## Ctps2, CTP synthase 2, Rattus norvegicus [Q5U2N0]

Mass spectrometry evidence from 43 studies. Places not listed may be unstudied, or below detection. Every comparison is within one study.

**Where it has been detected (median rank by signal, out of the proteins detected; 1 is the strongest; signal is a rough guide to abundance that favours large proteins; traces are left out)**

• neurointermediate lobe of pituitary  rank 1200 of 7400 (2 studies, 870 to 1500)
• skeletal muscle  rank 960 of 3400 (1 study)
• cultured neuronal cells  rank 1400 of 6300 (1 study)
• lateral septum  rank 1400 of 3800 (1 study)
• INS-1E cells  rank 2300 of 10000 (1 study)
• INS-1 832/13 cells  rank 1300 of 3200 (1 study)
• PC12 cells  rank 1400 of 3600 (3 studies, 530 to 1400)
• kidney  rank 1900 of 5100 (5 studies, 1600 to 4100)
• NR8383 cells  rank 2200 of 6000 (1 study)
• liver  rank 1900 of 4100 (4 studies, 1200 to 2800)
• frontal cortex  rank 2200 of 5800 (2 studies, 1400 to 3100)
• cortical neurons  rank 1700 of 3300 (2 studies, 1100 to 2300)
• spinal cord  rank 2500 of 6200 (3 studies, 2100 to 3000)
• testis  rank 1700 of 2900 (3 studies, 1600 to 1800)
• astrocytes  rank 2100 of 3700 (1 study)
• spleen  rank 1800 of 2600 (1 study)
• lung  rank 3200 of 7600 (2 studies, 2000 to 4400)
• INS-1 cells  rank 2700 of 5000 (1 study)
• hippocampus  rank 3200 of 6800 (4 studies, 2100 to 4000)
• brain  rank 2200 of 3300 (3 studies, 2000 to 4500)
• trigeminal ganglion  rank 2700 of 4800 (1 study)
• medial amygdala  rank 2700 of 4500 (1 study)
• heart primordium  rank 3400 of 7200 (1 study)
• prostate  rank 2500 of 3900 (1 study)
• cardiomyocytes  rank 3000 of 5500 (1 study)
• heart  rank 3000 of 4400 (2 studies, 1200 to 4700)
• submandibular gland  rank 3100 of 4700 (1 study)
• kidney tubules  rank 3500 of 5900 (1 study)
• glomerulus  rank 3800 of 6200 (1 study)
• primitive heart tube  rank 4100 of 7100 (1 study)
• bone marrow mesenchymal stromal cells  rank 4400 of 7300 (1 study)

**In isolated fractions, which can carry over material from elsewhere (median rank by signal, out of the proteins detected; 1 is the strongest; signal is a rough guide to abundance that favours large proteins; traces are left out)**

• cultured neuronal cells, culture medium  rank 470 of 2900 (1 study)
• INS-1E cells, cytoplasm  rank 1100 of 6800 (1 study)
• frontal cortex, synaptosomes  rank 1400 of 6700 (1 study)

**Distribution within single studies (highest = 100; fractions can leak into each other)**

• heart 100, testis 21, spleen 18, kidney 16, down to liver 9
• skeletal muscle 100, testis 32, kidney 30, lung 24
• fractions of INS-1E cells: cytoplasm 100, whole 34, membranes 5, nucleus 3

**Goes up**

• angiotumoroids of primary rat breast tumor cells co-cultured with adipose-derived microvascular fragments in low-attachment culture vs spheroids of rat adipose-derived microvascular fragments grown in low-attachment culture | angiotumoroid (tumor cells plus microvascular fragments) vs microvascular fragment spheroid | 1.7x (n=4)
• rat PC12 cells (total cell lysate) | ATG5 knockout vs wild type | 2.1x (n=3)

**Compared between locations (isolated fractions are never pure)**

• Rattus norvegicus INS-1E cells | cytoplasm vs total lysate | 2.3x higher (n=3)
• Rattus norvegicus INS-1E cells | membrane fraction vs total lysate | 8.6x lower (n=3)
• Rattus norvegicus INS-1E cells | nucleus vs total lysate | 14x lower (n=3)
• Rattus norvegicus | skeletal muscle vs heart | 6.1x lower (n=8, technical repeats)
• Rattus norvegicus | leg muscle vs kidney | 2.7x higher (n=4)